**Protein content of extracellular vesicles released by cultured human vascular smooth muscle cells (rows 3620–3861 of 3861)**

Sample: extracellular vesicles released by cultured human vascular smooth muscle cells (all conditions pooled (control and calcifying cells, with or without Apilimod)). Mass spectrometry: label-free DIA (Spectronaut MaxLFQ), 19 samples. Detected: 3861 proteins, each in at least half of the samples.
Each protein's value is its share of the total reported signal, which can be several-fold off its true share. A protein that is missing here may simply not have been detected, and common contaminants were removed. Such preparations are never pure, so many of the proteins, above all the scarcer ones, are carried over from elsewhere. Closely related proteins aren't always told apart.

symbol	protein	abundance (ppm)	found_in
CDK11B/CDK11A	Cyclin-dependent kinase 11B	6.8	11/19
CD83	CD83 antigen	6.8	10/19
STAT6	Signal transducer and activator of transcription 6	6.8	12/19
CYLD	Ubiquitin carboxyl-terminal hydrolase CYLD	6.8	11/19
DTX2	Probable E3 ubiquitin-protein ligase DTX2	6.8	10/19
TRIP6	Thyroid receptor-interacting protein 6	6.8	10/19
MRPS17	Small ribosomal subunit protein uS17m	6.7	12/19
USP32	Ubiquitin carboxyl-terminal hydrolase 32	6.7	11/19
RPTOR	Regulatory-associated protein of mTOR	6.7	11/19
TMF1	TATA element modulatory factor	6.7	10/19
LZIC	Protein LZIC	6.7	12/19
RSPRY1	RING finger and SPRY domain-containing protein 1	6.7	11/19
DNAJC2	DnaJ homolog subfamily C member 2	6.7	12/19
ABHD10	Palmitoyl-protein thioesterase ABHD10, mitochondrial	6.7	10/19
ARFGAP2	ADP-ribosylation factor GTPase-activating protein 2	6.6	12/19
RNF144B	E3 ubiquitin-protein ligase RNF144B	6.6	10/19
KLHL22	Kelch-like protein 22	6.6	12/19
DENND4C	DENN domain-containing protein 4C	6.6	12/19
DHRS7B	Dehydrogenase/reductase SDR family member 7B	6.6	13/19
IFT25	Intraflagellar transport protein 25 homolog	6.6	12/19
PSMG3	Proteasome assembly chaperone 3	6.6	11/19
TOMM22	Mitochondrial import receptor subunit TOM22 homolog	6.6	14/19
FNBP1	Formin-binding protein 1	6.6	12/19
TELO2	Telomere length regulation protein TEL2 homolog	6.6	10/19
INPP5A	Inositol polyphosphate-5-phosphatase A	6.5	10/19
RASA2	Ras GTPase-activating protein 2	6.5	10/19
GHITM	Growth hormone-inducible transmembrane protein	6.5	10/19
FRMD8	FERM domain-containing protein 8	6.5	11/19
RAPH1	Ras-associated and pleckstrin homology domains-containing protein 1	6.5	11/19
ATP7A	Copper-transporting ATPase 1	6.5	12/19
DOCK10	Dedicator of cytokinesis protein 10	6.5	14/19
ECD	Protein ecdysoneless homolog	6.5	10/19
USP12	Ubiquitin carboxyl-terminal hydrolase 12	6.5	11/19
KRIT1	Krev interaction trapped protein 1	6.5	11/19
PHYHD1	Phytanoyl-CoA dioxygenase domain-containing protein 1	6.5	11/19
ATG16L1	Autophagy-related protein 16-1	6.5	10/19
UEVLD	Ubiquitin-conjugating enzyme E2 variant 3	6.4	12/19
ANKLE2	Ankyrin repeat and LEM domain-containing protein 2	6.4	12/19
SHB	SH2 domain-containing adapter protein B	6.4	10/19
BLOC1S5	Biogenesis of lysosome-related organelles complex 1 subunit 5	6.4	12/19
H6PD	GDH/6PGL endoplasmic bifunctional protein	6.3	11/19
RASA1	Ras GTPase-activating protein 1	6.3	12/19
CLIP3	CAP-Gly domain-containing linker protein 3	6.3	10/19
ARHGAP10	Rho GTPase-activating protein 10	6.3	13/19
NEMF	Ribosome quality control complex subunit NEMF	6.3	13/19
ST3GAL6	Type 2 lactosamine alpha-2,3-sialyltransferase	6.2	10/19
VPS33B	Vacuolar protein sorting-associated protein 33B	6.2	13/19
LGMN	Legumain	6.2	11/19
GLUL	Glutamine synthetase	6.2	12/19
DDX50	ATP-dependent RNA helicase DDX50	6.1	10/19
PLXNB1	Plexin-B1	6.1	13/19
STBD1	Starch-binding domain-containing protein 1	6.1	10/19
PITPNA	Phosphatidylinositol transfer protein alpha isoform	6.1	11/19
AGPAT3	1-acyl-sn-glycerol-3-phosphate acyltransferase gamma	6	12/19
FCHO2	F-BAR domain only protein 2	6	10/19
COL7A1	Collagen alpha-1(VII) chain	6	10/19
THUMPD3	tRNA (guanine(6)-N(2))-methyltransferase THUMP3	6	10/19
SRXN1	Sulfiredoxin-1	6	12/19
PACSIN3	Protein kinase C and casein kinase substrate in neurons protein 3	6	10/19
TMEM200A	Transmembrane protein 200A	6	10/19
BCCIP	BRCA2 and CDKN1A-interacting protein	5.9	10/19
SLC2A5	Solute carrier family 2, facilitated glucose transporter member 5	5.9	10/19
MECP2	Methyl-CpG-binding protein 2	5.9	12/19
MAOA	Amine oxidase [flavin-containing] A	5.9	10/19
SYAP1	Synapse-associated protein 1	5.9	11/19
NMT2	Glycylpeptide N-tetradecanoyltransferase 2	5.9	12/19
CCM2	Cerebral cavernous malformations 2 protein	5.9	11/19
MRPL53	Large ribosomal subunit protein mL53	5.9	10/19
DUSP23	Dual specificity protein phosphatase 23	5.9	11/19
ALG11	GDP-Man:Man(3)GlcNAc(2)-PP-Dol alpha-1,2-mannosyltransferase	5.9	10/19
CES2	Cocaine esterase	5.8	10/19
DFFA	DNA fragmentation factor subunit alpha	5.8	10/19
KIFAP3	Kinesin-associated protein 3	5.8	10/19
HERC5	E3 ISG15--protein ligase HERC5	5.8	10/19
UCKL1	Uridine-cytidine kinase-like 1	5.7	11/19
PGGT1B	Geranylgeranyl transferase type-1 subunit beta	5.7	10/19
PCID2	PCI domain-containing protein 2	5.7	13/19
PYCR1	Pyrroline-5-carboxylate reductase 1, mitochondrial	5.7	10/19
SGTB	Small glutamine-rich tetratricopeptide repeat-containing protein beta	5.7	10/19
RPAP3	RNA polymerase II-associated protein 3	5.7	12/19
MTMR12	Myotubularin-related protein 12	5.7	10/19
KIF3B	Kinesin-like protein KIF3B	5.7	12/19
TREX1	Three-prime repair exonuclease 1	5.7	10/19
NTN4	Netrin-4	5.7	11/19
COG3	Conserved oligomeric Golgi complex subunit 3	5.7	11/19
JAM2	Junctional adhesion molecule B	5.7	11/19
TKFC	Triokinase/FMN cyclase	5.7	13/19
ZNFX1	NFX1-type zinc finger-containing protein 1	5.7	10/19
SF1	Splicing factor 1	5.6	10/19
FAM177A1	Protein FAM177A1	5.6	10/19
TACC2	Transforming acidic coiled-coil-containing protein 2	5.6	13/19
AGL	Glycogen debranching enzyme	5.6	12/19
BUD31	Protein BUD31 homolog	5.6	10/19
PEX11B	Peroxisomal membrane protein 11B	5.6	12/19
PPIL4	Peptidyl-prolyl cis-trans isomerase-like 4	5.6	13/19
IL1R1	Interleukin-1 receptor type 1	5.5	10/19
SCYL2	SCY1-like protein 2	5.5	13/19
VLDLR	Very low-density lipoprotein receptor	5.5	10/19
CELF2	CUGBP Elav-like family member 2	5.5	10/19
NFASC	Neurofascin	5.4	12/19
ITGB8	Integrin beta-8	5.4	10/19
CNOT7	CCR4-NOT transcription complex subunit 7	5.4	12/19
ACYP1	Acylphosphatase-1	5.4	11/19
LIG1	DNA ligase 1	5.4	11/19
RRP1	Ribosomal RNA processing protein 1 homolog A	5.3	10/19
HCFC1	Host cell factor 1	5.3	13/19
ERI1	3'-5' exoribonuclease 1	5.3	11/19
EGLN1	Egl nine homolog 1	5.3	10/19
GPHN	Gephyrin	5.2	11/19
B4GALT7	Beta-1,4-galactosyltransferase 7	5.2	10/19
CHUK	Inhibitor of nuclear factor kappa-B kinase subunit alpha	5.2	11/19
IRAK2	Interleukin-1 receptor-associated kinase-like 2	5.2	10/19
ACIN1	Apoptotic chromatin condensation inducer in the nucleus	5.2	10/19
PAF1	RNA polymerase II-associated factor 1 homolog	5.2	12/19
USP11	Ubiquitin carboxyl-terminal hydrolase 11	5.2	10/19
GALNT16	Polypeptide N-acetylgalactosaminyltransferase 16	5.1	11/19
SRGAP1	SLIT-ROBO Rho GTPase-activating protein 1	5.1	13/19
TCEAL3	Transcription elongation factor A protein-like 3	5.1	14/19
TULP3	Tubby-related protein 3	5.1	15/19
LTBP2	Latent-transforming growth factor beta-binding protein 2	5.1	11/19
PRRT3	Proline-rich transmembrane protein 3	5.1	10/19
ATP11A	Phospholipid-transporting ATPase IH	5.1	10/19
CHPF	Chondroitin sulfate synthase 2	5.1	10/19
MMGT1	ER membrane protein complex subunit 5	5.1	12/19
RDH13	Retinol dehydrogenase 13	5	11/19
CPA4	Carboxypeptidase A4	5	10/19
PNN	Pinin	5	12/19
GSPT2	Eukaryotic peptide chain release factor GTP-binding subunit ERF3B	5	10/19
COPS7B	COP9 signalosome complex subunit 7b	5	12/19
CLPB	Mitochondrial disaggregase	5	11/19
HIP1R	Huntingtin-interacting protein 1-related protein	5	10/19
PDPR	Pyruvate dehydrogenase phosphatase regulatory subunit, mitochondrial	5	11/19
PDS5A	Sister chromatid cohesion protein PDS5 homolog A	4.9	12/19
COG6	Conserved oligomeric Golgi complex subunit 6	4.9	12/19
FGD4	FYVE, RhoGEF and PH domain-containing protein 4	4.9	13/19
COG7	Conserved oligomeric Golgi complex subunit 7	4.9	11/19
KIF2C	Kinesin-like protein KIF2C	4.9	12/19
OCIAD1	OCIA domain-containing protein 1	4.9	12/19
NDUFA6	NADH dehydrogenase [ubiquinone] 1 alpha subcomplex subunit 6	4.8	11/19
CAMK1	Calcium/calmodulin-dependent protein kinase type 1	4.8	12/19
SLC5A6	Sodium-dependent multivitamin transporter	4.8	11/19
CHRAC1	Chromatin accessibility complex protein 1	4.8	10/19
KIFC1	Kinesin-like protein KIFC1	4.8	10/19
PARD3	Partitioning defective 3 homolog	4.8	11/19
CKAP2	Cytoskeleton-associated protein 2	4.8	11/19
BYSL	Bystin	4.7	10/19
UBXN7	UBX domain-containing protein 7	4.7	11/19
NCOA7	Nuclear receptor coactivator 7	4.7	11/19
UBE2H	Ubiquitin-conjugating enzyme E2 H	4.7	10/19
PLEKHA1	Pleckstrin homology domain-containing family A member 1	4.7	11/19
ADIPOR1	Adiponectin receptor protein 1	4.7	10/19
LZTR1	Leucine-zipper-like transcriptional regulator 1	4.7	10/19
PRKD2	Serine/threonine-protein kinase D2	4.7	10/19
HDAC6	Protein deacetylase HDAC6	4.7	11/19
BCAS2	Pre-mRNA-splicing factor SPF27	4.6	11/19
BLOC1S1	Biogenesis of lysosome-related organelles complex 1 subunit 1	4.6	10/19
ARHGEF12	Rho guanine nucleotide exchange factor 12	4.6	12/19
TSC2	Tuberin	4.6	11/19
FIG4	Polyphosphoinositide phosphatase	4.6	10/19
PARP12	Protein mono-ADP-ribosyltransferase PARP12	4.6	12/19
DST	Dystonin	4.6	10/19
TPR	Nucleoprotein TPR	4.6	12/19
RAE1	mRNA export factor RAE1	4.6	15/19
UBAP2L	Ubiquitin-associated protein 2-like	4.5	13/19
NANP	N-acylneuraminate-9-phosphatase	4.5	10/19
FADD	FAS-associated death domain protein	4.5	11/19
NDUFA9	NADH dehydrogenase [ubiquinone] 1 alpha subcomplex subunit 9, mitochondrial	4.4	10/19
KIF1C	Kinesin-like protein KIF1C	4.4	11/19
RABGEF1	Rab5 GDP/GTP exchange factor	4.4	10/19
PPP1R12C	Protein phosphatase 1 regulatory subunit 12C	4.4	11/19
GATD1	Glutamine amidotransferase-like class 1 domain-containing protein 1	4.4	10/19
DOHH	Deoxyhypusine hydroxylase	4.4	10/19
KIF3A	Kinesin-like protein KIF3A	4.3	10/19
CHERP	Calcium homeostasis endoplasmic reticulum protein	4.3	13/19
AASDHPPT	L-aminoadipate-semialdehyde dehydrogenase-phosphopantetheinyl transferase	4.3	12/19
TMEM14C	Transmembrane protein 14C	4.3	11/19
SSU72	RNA polymerase II subunit A C-terminal domain phosphatase SSU72	4.3	12/19
OXR1	Oxidation resistance protein 1	4.2	10/19
ENTPD6	Ectonucleoside triphosphate diphosphohydrolase 6	4.2	10/19
NDUFA2	NADH dehydrogenase [ubiquinone] 1 alpha subcomplex subunit 2	4.2	10/19
LIFR	Leukemia inhibitory factor receptor	4.1	10/19
TBL1XR1	F-box-like/WD repeat-containing protein TBL1XR1	4.1	10/19
ALG3	Dol-P-Man:Man(5)GlcNAc(2)-PP-Dol alpha-1,3-mannosyltransferase	4.1	10/19
ABCA6	ATP-binding cassette sub-family A member 6	4.1	11/19
NIPSNAP3A	Protein NipSnap homolog 3A	4	10/19
NUP50	Nuclear pore complex protein Nup50	4	11/19
MRPS23	Small ribosomal subunit protein mS23	4	12/19
LTN1	E3 ubiquitin-protein ligase listerin	4	11/19
SNX16	Sorting nexin-16	4	10/19
PTGR2	Prostaglandin reductase 2	3.9	10/19
NT5DC2	5'-nucleotidase domain-containing protein 2	3.9	10/19
WDR7	WD repeat-containing protein 7	3.9	10/19
VPS52	Vacuolar protein sorting-associated protein 52 homolog	3.9	11/19
NAXD	ATP-dependent (S)-NAD(P)H-hydrate dehydratase	3.8	10/19
STAU2	Double-stranded RNA-binding protein Staufen homolog 2	3.8	10/19
AS3MT	Arsenite methyltransferase	3.8	10/19
ZNF326	DBIRD complex subunit ZNF326	3.8	10/19
ANAPC1	Anaphase-promoting complex subunit 1	3.8	13/19
MICU1	Calcium uptake protein 1, mitochondrial	3.8	12/19
ATG13	Autophagy-related protein 13	3.8	10/19
AURKA	Aurora kinase A	3.7	11/19
LXN	Latexin	3.7	12/19
GPAT4	Glycerol-3-phosphate acyltransferase 4	3.7	11/19
NT5C3A	Cytosolic 5'-nucleotidase 3A	3.7	10/19
RBM4	RNA-binding protein 4	3.7	10/19
ABI2	Abl interactor 2	3.6	11/19
PEAK1	Inactive tyrosine-protein kinase PEAK1	3.6	10/19
NLN	Neurolysin, mitochondrial	3.6	10/19
ARHGEF17	Rho guanine nucleotide exchange factor 17	3.6	10/19
ARMC9	LisH domain-containing protein ARMC9	3.6	10/19
KATNAL1	Katanin p60 ATPase-containing subunit A-like 1	3.5	10/19
OBSCN	Obscurin	3.5	11/19
ADI1	Acireductone dioxygenase	3.5	12/19
COG1	Conserved oligomeric Golgi complex subunit 1	3.5	10/19
DMAC2L	ATP synthase subunit s, mitochondrial	3.4	11/19
ABCD1	ATP-binding cassette sub-family D member 1	3.4	10/19
ARL6	ADP-ribosylation factor-like protein 6	3.4	10/19
SLC2A10	Solute carrier family 2, facilitated glucose transporter member 10	3.4	10/19
WDR47	WD repeat-containing protein 47	3.3	10/19
VAV2	Guanine nucleotide exchange factor VAV2	3.3	10/19
HEATR1	HEAT repeat-containing protein 1	3.2	10/19
SAMD9L	Sterile alpha motif domain-containing protein 9-like	3.2	10/19
MRPL2	Large ribosomal subunit protein uL2m	3.2	10/19
RB1CC1	RB1-inducible coiled-coil protein 1	3.2	11/19
DPH5	Diphthine methyl ester synthase	3.1	10/19
ABLIM1	Actin-binding LIM protein 1	3.1	10/19
PIGU	GPI-anchor transamidase component PIGU	3.1	10/19
GOLGA2	Golgin subfamily A member 2	3.1	11/19
SMG8	Nonsense-mediated mRNA decay factor SMG8	3	10/19
AP1G2	AP-1 complex subunit gamma-like 2	2.9	11/19
GEMIN5	Gem-associated protein 5	2.9	10/19
RANBP3	Ran-binding protein 3	2.8	10/19
ZSWIM8	Zinc finger SWIM domain-containing protein 8	2.7	11/19
ACSS3	Acyl-CoA synthetase short-chain family member 3, mitochondrial	2.6	10/19
RARS2	Probable arginine--tRNA ligase, mitochondrial	2.5	10/19
SELENOF	Selenoprotein F	2.5	11/19
COG8	Conserved oligomeric Golgi complex subunit 8	2.5	10/19
MIA3	Transport and Golgi organization protein 1 homolog	2.3	10/19
GRK5	G protein-coupled receptor kinase 5	2.2	10/19
ATG2B	Autophagy-related protein 2 homolog B	2.2	10/19
MTMR2	Phosphatidylinositol-3,5-bisphosphate 3-phosphatase MTMR2	2.2	13/19
NUP107	Nuclear pore complex protein Nup107	1.7	12/19